**Gbp4 – Guanylate-binding protein 4 in Mus musculus [A4UUI3]**

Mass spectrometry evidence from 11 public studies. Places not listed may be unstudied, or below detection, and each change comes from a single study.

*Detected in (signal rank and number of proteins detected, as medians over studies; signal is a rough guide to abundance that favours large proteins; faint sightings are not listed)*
• spinal cord macrophages	rank 2900 of 8400 (1 study)
• colon	rank 3700 of 8200 (2 studies, 3400 to 4100)
• striatum	rank 4000 of 7800 (1 study)
• visceral adipose tissue	rank 6100 of 8700 (1 study)

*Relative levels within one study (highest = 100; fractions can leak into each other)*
• sciatic nerve 100, dorsal root ganglion 81, paw skin 8, dorsal spinal cord 5

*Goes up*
• Compound 27 Elovl1 inhibitor (5 days) vs vehicle, in cytoplasmic fraction of bone marrow cells from INR leukemic mice co-cultured with bone marrow endothelial cells: 2× (n=3)
• Compound 27 Elovl1 inhibitor (7 days) vs vehicle, in membrane fraction of bone marrow cells from INR leukemic mice co-cultured with bone marrow endothelial cells: 1.6× (n=3)
• LPS (100 ng/ml, 24 h) vs untrained, in macrophages differentiated in culture from mouse Hoxb8 progenitors with M-CSF: 12× (n=4)
• poly(I:C) (10 µg/ml, 24 h) vs untrained, in macrophages differentiated in culture from mouse Hoxb8 progenitors with M-CSF: 13× (n=4)
• LPS vs untreated, in ROSA control knockout cells, in RAW264.7-Dox-Cas9 mouse macrophage cells with Cas9 induced by doxycycline: 5.5× (n=3)

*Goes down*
• LPS and IL-4 (24 h) vs naive, in CD19+ B cells sorted from lymph nodes of adult C57BL/6 mice: 2.8× (n=3)
• anti-CD40 (40 h) vs naive, in B cells purified from lymph nodes of adult C57BL/6 mice: 1.7× (n=3)
• anti-CD40 + IL-4 (40 h) vs naive, in B cells purified from lymph nodes of adult C57BL/6 mice: 2.3× (n=3)
• anti-IgM (40 h) vs naive, in B cells purified from lymph nodes of adult C57BL/6 mice: 4.9× (n=3)
• anti-IgM + anti-CD40 (40 h) vs naive, in B cells purified from lymph nodes of adult C57BL/6 mice: 5.5× (n=3); this study has 2 more such comparisons
• Kdm5b knockout pool vs wild type, both with LPS for 24 h, in immortalized adult-derived mouse microglial (IMG) cells: 3.4× (n=3)

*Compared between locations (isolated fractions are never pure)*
• dorsal spinal cord vs dorsal root ganglia, in Mus musculus: 16× lower (n=6)